== TIL Temperature-induced lipocalin, Glycine max ==

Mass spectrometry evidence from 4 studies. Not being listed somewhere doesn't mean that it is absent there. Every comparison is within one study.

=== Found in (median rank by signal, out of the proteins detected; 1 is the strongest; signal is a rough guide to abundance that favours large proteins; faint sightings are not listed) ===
* seed; #410 of 3500 (1 study)
* alternative protein food; #580 of 4300 (1 study)
* leaf; #920 of 1900 (1 study)
* root; #3100 of 5500 (1 study)